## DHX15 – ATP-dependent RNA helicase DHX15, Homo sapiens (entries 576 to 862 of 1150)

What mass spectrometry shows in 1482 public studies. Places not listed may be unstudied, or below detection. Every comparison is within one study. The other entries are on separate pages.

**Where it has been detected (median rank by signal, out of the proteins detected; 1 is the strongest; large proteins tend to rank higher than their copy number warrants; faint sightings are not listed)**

  cardiac endothelial cells	rank 1000 of 8400 (1 study)
  IMR-32 cells	rank 650 of 3200 (1 study)
  pancreatic β-like cell spheroids	rank 560 of 2400 (1 study)
  esophagus	rank 670 of 3400 (5 studies, 77 to 1100)
  MDA-MB-415 cells	rank 730 of 4000 (1 study)
  thyroid gland	rank 740 of 4100 (2 studies, 650 to 830)
  143B cells	rank 780 of 4500 (1 study)
  exocrine pancreas parenchyma	rank 580 of 2500 (1 study)
  SCC-25 cells	rank 660 of 3300 (1 study)
  SU-DIPGXIII cells	rank 600 of 2600 (1 study)
  epithelial cells	rank 620 of 2900 (1 study)
  K029A cells	rank 950 of 6600 (1 study)
  SCC61 cells	rank 680 of 3300 (1 study)
  kidney cortex	rank 660 of 3100 (3 studies, 510 to 1300)
  epithelium overlying fibroblastic foci	rank 590 of 2500 (1 study)
  NLF cells	rank 710 of 3600 (1 study)
  liver endothelial cells	rank 1100 of 8400 (1 study)
  umbilical vein endothelial cells	rank 760 of 4100 (6 studies, 260 to 1200)
  OVSAHO cells	rank 840 of 5000 (1 study)
  HFE cells	rank 490 of 1700 (1 study)
  tonsil	rank 840 of 5000 (1 study)
  naive B cells	rank 690 of 3300 (2 studies, 400 to 970)
  induced hepatocytes	rank 920 of 5900 (1 study)
  CuFi-5 cells	rank 730 of 3700 (1 study)
  valve interstitial cells	rank 1000 of 7600 (1 study)
  JSQ-3 cells	rank 690 of 3300 (1 study)
  BT40 cells	rank 830 of 4600 (1 study)
  kidney tubules	rank 860 of 5000 (1 study)
  dermal fibroblasts	rank 900 of 5300 (10 studies, middle half 720 to 1200)
  CFPAC-1 cells	rank 580 of 2200 (2 studies, 550 to 620)
  pancreas	rank 740 of 3600 (6 studies, 480 to 880)
  HEK293T cells (Homo sapiens with Human immunodeficiency virus 2)	rank 360 of 820 (1 study)
  intestine	rank 640 of 2600 (1 study)
  myoblasts	rank 650 of 2700 (2 studies, 500 to 800)
  granulosa cells	rank 790 of 4000 (4 studies, 600 to 1100)
  HFF cells infected with parasites (Toxoplasma gondii with Homo sapiens)	rank 800 of 4000 (1 study)
  mesenchymal stem cells	rank 870 of 4800 (4 studies, 390 to 940)
  CD8+ T cells	rank 610 of 2400 (4 studies, 370 to 960)
  blood outgrowth endothelial cells	rank 1200 of 8300 (1 study)
  epidermis of skin equivalent	rank 760 of 3700 (1 study)
  tumor-associated macrophages	rank 870 of 4700 (2 studies, 850 to 880)
  oral squamous cell carcinoma	rank 860 of 4600 (1 study)
  ReN-derived astrocytes	rank 620 of 2300 (1 study)
  olfactory neuroepithelial cells	rank 690 of 2900 (1 study)
  skin mast cells	rank 690 of 2900 (1 study)
  pancreatic stroma	rank 580 of 2000 (1 study)
  gastric tumor tissue immune cells	rank 530 of 1600 (1 study)
  pleura	rank 970 of 5500 (1 study)
  epidermis	rank 630 of 2300 (3 studies, 530 to 1000)
  colon mucosa	rank 810 of 3700 (4 studies, 580 to 1400)
  skin organoid epidermis	rank 1100 of 7100 (1 study)
  cerebellum	rank 810 of 3700 (4 studies, 740 to 1100)
  CaOV3 cells	rank 940 of 5000 (1 study)
  SUIT-2 cells	rank 640 of 2300 (2 studies, 610 to 660)
  synovial fibroblasts	rank 1000 of 6000 (1 study)
  coronary artery endothelial cells	rank 840 of 3900 (4 studies, 540 to 1400)
  hepatic stellate cells	rank 1100 of 6400 (1 study)
  Tig120 fibroblasts	rank 790 of 3500 (1 study)
  intestinal organoid monolayers (Homo sapiens with microbial community)	rank 1100 of 6300 (1 study)
  adipose-derived stem cells	rank 750 of 3100 (1 study)
  SNU-387 cells	rank 1100 of 6300 (2 studies, 1000 to 1100)
  C3A cells	rank 800 of 3400 (1 study)
  bronchial epithelial cells	rank 820 of 3700 (3 studies, 780 to 870)
  H1944 cells	rank 700 of 2700 (1 study)
  olfactory mucosa	rank 790 of 3300 (1 study)
  SEM cells	rank 1200 of 8100 (1 study)
  neuroepithelial stem cells	rank 780 of 3200 (1 study)
  bone marrow plasma cells	rank 970 of 4900 (2 studies, 840 to 1100)
  myospheres	rank 690 of 2500 (1 study)
  skull bone marrow	rank 910 of 4300 (1 study)
  paraganglioma	rank 810 of 3500 (1 study)
  SK-HEP-1 cells	rank 840 of 3600 (1 study)
  transplanted colon organoids	rank 960 of 4700 (1 study)
  myoblasts (Homo sapiens with Zika virus)	rank 800 of 3300 (1 study)
  B cells	rank 750 of 2900 (3 studies, 210 to 1100)
  prefrontal cortex	rank 1300 of 8500 (1 study)
  HFF-1 cells	rank 970 of 4700 (4 studies, 480 to 1100)
  ascending colon	rank 680 of 2300 (1 study)
  HGEK-16 gingival keratinocytes (Homo sapiens with Aggregatibacter actinomycetemcomitans)	rank 820 of 3300 (1 study)
  differentiated SH-SY5Y cells	rank 520 of 1300 (1 study)
  OMM2.5 cells	rank 830 of 3400 (1 study)
  SiHa cells	rank 540 of 1400 (1 study)
  liver spheroids	rank 1100 of 5900 (1 study)
  HGEK-16 gingival keratinocytes (Homo sapiens with Aggregatibacter aphrophilus)	rank 830 of 3300 (1 study)
  macrophages	rank 870 of 3600 (2 studies, 540 to 1200)
  RCC4 cells	rank 1200 of 6300 (1 study)
  hepatic progenitor cells	rank 840 of 3400 (1 study)
  blastocyst	rank 1100 of 5800 (1 study)
  esophageal epithelium	rank 730 of 2500 (1 study)
  HGEK-16 gingival keratinocytes	rank 810 of 3100 (1 study)
  microglia	rank 1200 of 7200 (1 study)
  SQ20B cells	rank 830 of 3200 (1 study)
  gingival epithelial cells	rank 490 of 1100 (1 study)
  synovial membrane	rank 1200 of 7000 (1 study)
  HGEK-16 gingival keratinocytes (Homo sapiens with Aggregatibacter aphrophilus with Aggregatibacter actinomycetemcomitans)	rank 840 of 3300 (1 study)
  iPSC-derived midbrain dopaminergic neurons	rank 1200 of 6800 (2 studies, 980 to 1500)
  frontal lobe	rank 820 of 3000 (1 study)
  OCI cells	rank 810 of 2900 (1 study)
  neutrophils	rank 840 of 3100 (4 studies, 300 to 1100)
  lung	rank 890 of 3400 (9 studies, middle half 660 to 1100)
  foreskin fibroblasts	rank 840 of 3000 (3 studies, 590 to 920)
  podocytes	rank 800 of 2700 (2 studies, 770 to 820)
  colon	rank 1000 of 4300 (8 studies, middle half 840 to 1200)
  pancreatic ductal adenocarcinoma cells	rank 590 of 1400 (1 study)
  skin	rank 920 of 3400 (10 studies, middle half 830 to 990)
  dermis	rank 780 of 2500 (2 studies, 520 to 1000)
  gastric tumor tissue	rank 600 of 1500 (1 study)
  ovary	rank 960 of 3600 (2 studies, 710 to 1200)
  BEAS-2B cells	rank 800 of 2500 (3 studies, 200 to 970)
  RERF-LC-KJ cells	rank 910 of 3300 (1 study)
  Hs 766T cells	rank 780 of 2400 (2 studies)
  bone marrow mesenchymal stromal cells	rank 1100 of 4800 (2 studies, 1100 to 1200)
  monocyte-derived mature dendritic cells (Homo sapiens with Human alphaherpesvirus 2)	rank 1000 of 3900 (1 study)
  glomeruli	rank 1000 of 3800 (2 studies, 870 to 1100)
  iPSC-derived macrophages	rank 1100 of 4500 (4 studies, 740 to 1500)
  WI-38 cells	rank 820 of 2500 (1 study)
  mature monocyte-derived dendritic cells (Homo sapiens with human herpesvirus 2)	rank 1000 of 3800 (1 study)
  bone marrow mesenchymal progenitor cells	rank 960 of 3500 (1 study)
  meninges	rank 920 of 3100 (1 study)
  monocytes	rank 890 of 2900 (4 studies, 350 to 1300)
  bone marrow-derived mesenchymal stromal cells	rank 420 of 650 (1 study)
  bronchoalveolar lavage fluid	rank 1100 of 4600 (1 study)
  cultured adipocytes	rank 1300 of 6000 (1 study)
  monocyte-derived mature dendritic cells (Homo sapiens with Human alphaherpesvirus 1)	rank 1000 of 3900 (1 study)
  PANC-1 and stellate cell co-culture	rank 790 of 2200 (1 study)
  aortic smooth muscle cells	rank 1200 of 5300 (1 study)
  menstrual blood-derived mesenchymal stem cells	rank 600 of 1300 (1 study)
  HCC1937 cells	rank 1100 of 4100 (1 study)
  lung microvascular endothelial cells	rank 1200 of 4600 (1 study)
  urinary bladder	rank 950 of 3100 (2 studies, 750 to 1100)
  QH cells	rank 1000 of 3500 (1 study)
  HMEC-1 cells	rank 1000 of 3300 (1 study)
  gingival fibroblasts (Homo sapiens with Human alphaherpesvirus 1)	rank 1300 of 5200 (1 study)
  mature monocyte-derived dendritic cells (Homo sapiens with human herpesvirus 1)	rank 1100 of 3800 (1 study)
  skeletal muscle organoids	rank 540 of 920 (1 study)
  mature monocyte-derived dendritic cells	rank 1100 of 3800 (1 study)
  breast	rank 1400 of 5900 (3 studies, 300 to 1600)
  monocyte-derived dendritic cells	rank 820 of 2100 (1 study)
  VL-17A cells	rank 1400 of 6100 (1 study)
  monocyte-derived macrophages	rank 1100 of 3900 (10 studies, middle half 910 to 1300)
  ileum	rank 1100 of 3500 (1 study)
  air-liquid interface bronchial epithelial cultures (Homo sapiens with Rhinovirus C)	rank 800 of 1900 (1 study)
  monocyte-derived mature dendritic cells	rank 1100 of 3900 (1 study)
  iPSC-derived skeletal muscle cells	rank 620 of 1200 (1 study)
  HCC38 cells	rank 570 of 960 (1 study)
  SGBS preadipocytes	rank 940 of 2600 (1 study)
  liver microtissues	rank 670 of 1300 (1 study)
  blood neutrophils	rank 1100 of 3500 (8 studies, middle half 760 to 1200)
  HFF-1 cells (Homo sapiens with Monkeypox virus)	rank 1000 of 3000 (1 study)
  ileal surface epithelium	rank 600 of 1100 (1 study)
  liver	rank 1300 of 4700 (19 studies, middle half 1000 to 1800)
  EBC-1 cells	rank 1300 of 5000 (2 studies, 1100 to 1500)
  intervertebral disc	rank 700 of 1400 (1 study)
  thoracic aorta	rank 1600 of 6800 (1 study)
  stratum corneum	rank 1100 of 3500 (1 study)
  endometrium	rank 1200 of 4000 (1 study)
  cardiac fibroblasts	rank 1100 of 3200 (2 studies, 760 to 1400)
  Hs68 cells	rank 640 of 1200 (1 study)
  breast lobules	rank 570 of 900 (1 study)
  lateral ganglionic eminence	rank 530 of 770 (1 study)
  BeWo b30 cells	rank 1200 of 4000 (1 study)
  intervertebral disc (Homo sapiens with Mycobacterium tuberculosis)	rank 720 of 1400 (1 study)
  kidney	rank 1100 of 3200 (7 studies, 440 to 1300)
  differentiated neurons	rank 1100 of 3200 (1 study)
  hepatocyte-like cells	rank 1100 of 3300 (1 study)
  cardiac microtissue	rank 1100 of 3300 (1 study)
  glomerulus	rank 840 of 1800 (4 studies, 670 to 1400)
  rectal cancer	rank 1200 of 4000 (1 study)
  iris	rank 1000 of 2800 (1 study)
  adrenal gland	rank 1600 of 6300 (3 studies, 740 to 1600)
  brain	rank 1400 of 4900 (4 studies, 720 to 2200)
  skeletal muscle myotubes	rank 1200 of 3400 (2 studies, 710 to 1600)
  bile duct	rank 1400 of 4600 (1 study)
  heart left ventricle	rank 1600 of 6800 (2 studies, 1400 to 1900)
  sputum	rank 940 of 2200 (2 studies, 620 to 1300)
  anterior lens capsule	rank 1500 of 5500 (1 study)
  CA1 region of hippocampus	rank 1500 of 5300 (1 study)
  intracellular in epithelial cells (Pseudomonas aeruginosa with Homo sapiens)	rank 1300 of 4200 (1 study)
  jejunal mucosa	rank 1600 of 6400 (1 study)
  H1975 cells	rank 1100 of 3000 (1 study)
  circulating osteoprogenitor cells	rank 1100 of 2900 (1 study)
  brown adipocytes	rank 1100 of 3100 (1 study)
  colon goblet cells	rank 1700 of 6800 (1 study)
  lung alveoli	rank 870 of 1700 (1 study)
  coronary artery smooth muscle cells	rank 1300 of 3600 (2 studies, 960 to 1600)
  jejunal enterocytes	rank 1700 of 6200 (1 study)
  ABC-1 cells	rank 1200 of 3300 (1 study)
  appendix	rank 960 of 2000 (1 study)
  lung airway cells	rank 830 of 1500 (1 study)
  3D intestinal model	rank 700 of 1100 (1 study)
  trigeminal ganglion	rank 1000 of 2300 (1 study)
  primary hepatocytes	rank 1600 of 5400 (2 studies, 1500 to 1600)
  sonicate fluid	rank 1100 of 2700 (1 study)
  MDA-MB-436 cells	rank 870 of 1600 (1 study)
  tubulointerstitium	rank 780 of 1300 (1 study)
  alveoli	rank 810 of 1400 (1 study)
  HCA2 fibroblasts	rank 970 of 2000 (1 study)
  mitral valve	rank 1200 of 3000 (1 study)
  amniotic fluid cells	rank 1200 of 2700 (1 study)
  meningioma	rank 890 of 1600 (2 studies, 400 to 1400)
  MKN45 cells	rank 1100 of 2400 (1 study)
  glioblastoma tumor	rank 1200 of 3100 (1 study)
  entorhinal cortex	rank 1500 of 4800 (1 study)
  3D bone model	rank 1300 of 3300 (1 study)
  distal colon	rank 890 of 1600 (1 study)
  perirhinal cortex	rank 1600 of 4900 (1 study)
  hepatocytes	rank 1400 of 3500 (7 studies, 1300 to 2000)
  proximal colon	rank 910 of 1600 (1 study)
  thyroid	rank 1000 of 1900 (3 studies, 520 to 1200)
  BJ fibroblasts	rank 1200 of 2500 (1 study)
  lymph node	rank 1000 of 2000 (1 study)
  duodenum	rank 800 of 1200 (1 study)
  chorionic villi	rank 910 of 1500 (1 study)
  adrenal medulla	rank 1200 of 2400 (1 study)
  mature scar	rank 890 of 1400 (1 study)
  pheochromocytoma cells	rank 1400 of 3600 (1 study)
  cytotrophoblast progenitor cells	rank 1300 of 2900 (1 study)
  gastric tumor stroma	rank 940 of 1500 (1 study)
  fibroblastic foci	rank 1100 of 2000 (2 studies, 820 to 1300)
  NUGC-4 cells	rank 1200 of 2300 (1 study)
  right atrium	rank 1800 of 5200 (2 studies, 1500 to 2000)
  pancreatic tumor stroma	rank 1100 of 1900 (1 study)
  carotid atherosclerotic plaque	rank 1600 of 4400 (1 study)
  white matter	rank 1800 of 5200 (2 studies, 1500 to 2200)
  high-grade glioma	rank 1500 of 3500 (2 studies, 580 to 2400)
  thrombus	rank 1200 of 2300 (1 study)
  hTERT-BJ-5ta fibroblasts	rank 1200 of 2300 (1 study)
  HepaRG cells	rank 1300 of 2300 (2 studies, 1100 to 1400)
  terminal ileum	rank 1000 of 1500 (1 study)
  melanoma tumor	rank 1400 of 2700 (1 study)
  heart	rank 1600 of 3500 (4 studies, 610 to 3000)
  HFE145 cells	rank 1300 of 2400 (1 study)
  hepatocyte spheroids	rank 1500 of 3200 (3 studies, 1200 to 1600)
  myotubes	rank 1300 of 2500 (3 studies, 400 to 1600)
  HCT-15 cells	rank 2100 of 5900 (2 studies, 360 to 3800)
  alveolar type 2 epithelial cells	rank 1400 of 2600 (1 study)
  decidua	rank 1200 of 1900 (1 study)
  visceral adipose tissue	rank 1400 of 2500 (1 study)
  prostate	rank 1400 of 2500 (3 studies, 800 to 1600)
  anus	rank 1400 of 2600 (1 study)
  placenta	rank 1300 of 2100 (2 studies, 920 to 1600)
  olfactory bulb	rank 1600 of 3000 (2 studies, 1500 to 1600)
  oocytes	rank 1200 of 1900 (1 study)
  blood	rank 1700 of 3400 (1 study)
  soleus muscle	rank 1700 of 3600 (1 study)
  middle temporal gyrus	rank 1600 of 3200 (1 study)
  cerebral cortex	rank 2000 of 4600 (6 studies, 610 to 2100)
  left ventricle	rank 2200 of 5600 (4 studies, 1800 to 2300)
  sensorimotor cortex	rank 1700 of 3200 (1 study)
  right atrial appendage	rank 1900 of 3900 (1 study)
  left atrium	rank 2200 of 5300 (1 study)
  temporal cortex	rank 2100 of 4800 (2 studies, 1700 to 2500)
  adipocytes	rank 1900 of 3700 (2 studies, 770 to 3000)
  tumor interstitial fluid	rank 1500 of 2200 (1 study)
  femoral artery	rank 2000 of 3600 (1 study)
  left ventricle myocardium	rank 1700 of 2700 (1 study)
  myocardium	rank 1700 of 2800 (1 study)
  occipital cortex	rank 2000 of 3800 (1 study)
  sperm	rank 2600 of 6300 (2 studies, 1400 to 3900)
  right ventricle myocardium	rank 1700 of 2600 (1 study)
  brainstem	rank 2100 of 4000 (1 study)
  colon submucosa/wall	rank 1900 of 3000 (1 study)
  gingival crevicular fluid (Homo sapiens with microbial community)	rank 1700 of 2500 (1 study)
  uterine fluid	rank 1700 of 2400 (1 study)
  frontal cortex	rank 2300 of 4100 (3 studies, 1400 to 2800)
  substantia nigra	rank 2500 of 5000 (2 studies, 2100 to 2900)
  hippocampus	rank 2500 of 4800 (3 studies, 1700 to 2500)
  interventricular septum	rank 2700 of 5400 (1 study)
  dorsolateral prefrontal cortex	rank 2000 of 2800 (1 study)
  premotor cortex	rank 2300 of 3700 (1 study)
  parietal cortex	rank 2400 of 3700 (1 study)
  germinal vesicle oocytes	rank 3100 of 6000 (1 study)
  subcutaneous adipose tissue	rank 2800 of 4800 (2 studies, 1900 to 3700)
  skeletal muscle	rank 2700 of 4200 (5 studies, 1900 to 3200)
  2-cell embryo	rank 3500 of 6100 (1 study)

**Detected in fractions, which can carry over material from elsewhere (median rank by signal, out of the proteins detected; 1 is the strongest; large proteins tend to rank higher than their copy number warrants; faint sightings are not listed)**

  culture medium, virions (Mason-Pfizer monkey virus with Homo sapiens)	rank 11 of 140 (1 study)
  naive pluripotent stem cells, chromatin	rank 74 of 5600 (1 study)
  HEK293T cells, polyG inclusions	rank 31 of 520 (1 study)
  HAP1 cells, nucleus	rank 80 of 2400 (1 study)
  RPE1 cells, chromatin	rank 120 of 4600 (1 study)
  coronary artery endothelial cells, nucleus	rank 60 of 1200 (1 study)
  Huh7 cells, cytoplasm	rank 150 of 5700 (1 study)
  iPSC-derived cortical neurons, insoluble fraction	rank 120 of 3200 (1 study)
  HEK293 cells, chromatin	rank 150 of 4500 (1 study)
  HEK293F cells, nucleus	rank 170 of 5100 (1 study)
  SU-DHL-5 cells, chromatin	rank 140 of 3400 (1 study)
  Huh7 cells, nucleus	rank 170 of 4200 (1 study)